Pseudomonas putida Imidazole glycerol phosphate synthase subunit HisH (hisH)

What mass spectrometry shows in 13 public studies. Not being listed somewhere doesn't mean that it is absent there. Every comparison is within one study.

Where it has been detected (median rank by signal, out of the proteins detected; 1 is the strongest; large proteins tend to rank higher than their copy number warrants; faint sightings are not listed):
• cultured cells | no. 720 of 2000 (13 studies, middle half 670 to 790)

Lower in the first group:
• acetate vs glucose as carbon source — Pseudomonas putida KT2440 wild-type strain cultures — 1.8× (n=3)
• 50 uM PQQ vs DMSO, start-phase culture — Pseudomonas putida KT2440 cells — 1.5× (n=4)